# Rattus norvegicus Grm4 – Metabotropic glutamate receptor 4

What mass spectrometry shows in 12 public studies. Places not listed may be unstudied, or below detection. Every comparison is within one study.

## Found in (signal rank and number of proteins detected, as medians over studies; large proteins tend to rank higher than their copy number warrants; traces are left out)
- spinal cord: rank 2300 of 6000 (2 studies, 1200 to 3300)
- brain: rank 2800 of 5800 (2 studies, 1900 to 3700)
- cerebellum molecular layer: rank 2700 of 5100 (1 study)
- medial prefrontal cortex: rank 2600 of 4500 (1 study)
- frontal cortex: rank 3100 of 5800 (2 studies, 2000 to 4300)
- lateral septum: rank 2600 of 3800 (1 study)
- hippocampus: rank 4800 of 8500 (2 studies, 4700 to 4900)

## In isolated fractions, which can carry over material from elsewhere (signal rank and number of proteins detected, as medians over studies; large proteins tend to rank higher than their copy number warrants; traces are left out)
- cortical neurons, cell surface: rank 210 of 830 (1 study)